== Saccharomyces cerevisiae Nuclear fusion protein FUS1 (FUS1) ==

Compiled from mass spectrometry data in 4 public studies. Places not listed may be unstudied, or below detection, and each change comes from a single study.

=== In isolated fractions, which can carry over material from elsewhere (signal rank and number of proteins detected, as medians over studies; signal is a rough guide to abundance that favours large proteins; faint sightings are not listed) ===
* cultured cells, chromatin [#590 of 4000 (1 study)]

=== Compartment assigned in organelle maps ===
* plasma membrane [yeast cells]

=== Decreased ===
* Zeocin vs untreated, in wild-type cells, in whole-cell extract of alpha-factor G1-arrested Saccharomyces cerevisiae cells: 1.3-fold (n=3)
* Zeocin vs untreated, in arp8 deletion cells, in whole-cell extract of alpha-factor G1-arrested Saccharomyces cerevisiae cells: 1.7-fold (n=3)
* Zeocin vs untreated, in nhp6a nhp6b double deletion cells, in whole-cell extract of alpha-factor G1-arrested Saccharomyces cerevisiae cells: 1.4-fold (n=3)

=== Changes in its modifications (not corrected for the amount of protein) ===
* S256 phosphorylation (P11710): rapamycin for 1 h vs untreated, in npr1 deletion cells, in Saccharomyces cerevisiae cells grown in synthetic dextrose complete medium: 2.4-fold lower (n=3)
* S256 phosphorylation (P11710): nitrogen starvation vs exponential growth, wild type, in Saccharomyces cerevisiae wild-type cells grown in synthetic dextrose complete medium: 5.5-fold lower (n=6)
* T248 phosphorylation (P11710): nitrogen starvation vs exponential growth, wild type, in Saccharomyces cerevisiae wild-type cells grown in synthetic dextrose complete medium: 2-fold lower (n=6)
* T281 phosphorylation (P11710): rapamycin for 1 h vs untreated, in npr1 deletion cells, in Saccharomyces cerevisiae cells grown in synthetic dextrose complete medium: 2.5-fold lower (n=3)
* T281 phosphorylation (P11710): nitrogen starvation vs exponential growth, wild type, in Saccharomyces cerevisiae wild-type cells grown in synthetic dextrose complete medium: 4.2-fold lower (n=6)